DYM (Dymeclin), Sus scrofa

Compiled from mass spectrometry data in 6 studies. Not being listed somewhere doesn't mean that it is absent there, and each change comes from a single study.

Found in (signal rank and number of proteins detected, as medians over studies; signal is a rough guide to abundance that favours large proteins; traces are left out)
pituitary gland — no. 2500 of 6400 (1 study)
stomach pylorus — no. 2100 of 3000 (1 study)
pancreas — no. 3600 of 6000 (1 study)
liver — no. 3800 of 5600 (1 study)
lung — no. 4300 of 6100 (1 study)

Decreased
backfat of Ningxiang barrow pigs; 240 days vs 60 days of age: 1.3x (n=3)